# Arabidopsis thaliana 3-hydroxy-3-methylglutaryl-coenzyme A reductase 2 (HMG2)

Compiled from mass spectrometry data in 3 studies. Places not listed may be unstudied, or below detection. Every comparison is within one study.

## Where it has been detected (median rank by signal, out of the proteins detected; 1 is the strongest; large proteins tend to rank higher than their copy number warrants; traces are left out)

• embryo — no. 380 of 1900 (1 study)

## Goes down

• roots of 11-day-old Arabidopsis thaliana seedlings | 10 mM KNO3 vs 1 mM KNO3, in anac mutant | 200x (n=3)

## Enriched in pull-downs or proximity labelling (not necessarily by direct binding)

• streptavidin pull-downs from roots of Arabidopsis thaliana seedlings fed biotin | CASP1-TurboID vs cytosolic TurboID | 39x (n=3)
• streptavidin pull-downs from roots of Arabidopsis thaliana seedlings fed biotin | CASP1-TurboID vs plasma membrane TurboID (SYP122) | quantified only in CASP1-TurboID (n=3)